## MARS – Methionyl-tRNA synthetase, Sus scrofa [A0A286ZP57]

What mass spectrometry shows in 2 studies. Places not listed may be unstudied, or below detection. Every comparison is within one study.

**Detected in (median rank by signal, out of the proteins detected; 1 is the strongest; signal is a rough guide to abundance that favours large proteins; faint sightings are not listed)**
- proximal colon: rank 610 of 3500 (1 study)
- cecum: rank 650 of 3500 (1 study)
- duodenum: rank 730 of 3500 (1 study)
- jejunum: rank 890 of 3500 (1 study)
- stomach fundus: rank 750 of 2400 (1 study)
- distal colon: rank 970 of 3200 (1 study)
- peripheral blood mononuclear cells: rank 1300 of 2800 (1 study)
- stomach pylorus: rank 1500 of 3000 (1 study)
- ileum: rank 2100 of 3300 (1 study)